rgf1 Rho guanyl nucleotide exchange factor, Neurospora crassa

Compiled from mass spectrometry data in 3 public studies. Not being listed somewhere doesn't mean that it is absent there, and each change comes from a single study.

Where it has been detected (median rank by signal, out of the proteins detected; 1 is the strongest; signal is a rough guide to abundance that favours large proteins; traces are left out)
  mycelium  no. 830 of 3600 (1 study)
  cultured cells  no. 1300 of 3200 (2 studies, 1200 to 1400)
  conidia  no. 2100 of 3600 (1 study)